## ZMO0767 (Uncharacterized protein) in Zymomonas mobilis

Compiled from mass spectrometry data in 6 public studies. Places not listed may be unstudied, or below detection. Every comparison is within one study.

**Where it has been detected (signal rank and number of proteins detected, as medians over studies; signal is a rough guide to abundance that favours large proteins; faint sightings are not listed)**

  cultured cells — #800 of 1500 (5 studies, 580 to 870)

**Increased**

  Zymomonas mobilis ZM4 cells grown in rich medium with glucose; aerobic vs anaerobic growth, rich medium, growth phase: 2.3-fold (n=3)
  Zymomonas mobilis ZM4 cells grown in rich medium with glucose; aerobic vs anaerobic growth, rich medium, stationary phase: 1.9-fold (n=3)
  anaerobic minimal-medium cultures of Zymomonas mobilis ZM4 grown on glucose; 6 h vs first sample during ammonium-limited shift to N2 fixation: 1.6-fold (n=3)

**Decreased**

  xylose-utilizing Zymomonas mobilis 2032 cells fermenting synthetic hydrolysate; lignocellulose-derived inhibitors vs none, late-glucose phase: 1.7-fold (n=3)
  Zymomonas mobilis ZM4 cultures grown anaerobically; 25% hydrolysate vs minimal medium: 2.5-fold (n=3)
  Zymomonas mobilis ZM4 cultures grown anaerobically; 50% hydrolysate vs minimal medium: 3.8-fold (n=3)
  Zymomonas mobilis ZM4 cultures grown anaerobically; 100% hydrolysate vs minimal medium: 5-fold (n=3)
  Zymomonas mobilis ZM4 cultures grown anaerobically; 0.1 M isobutanol vs untreated minimal medium: 2-fold (n=4)
  Zymomonas mobilis ZM4 cultures grown anaerobically; 0.15 M isobutanol vs untreated minimal medium: 3-fold (n=4)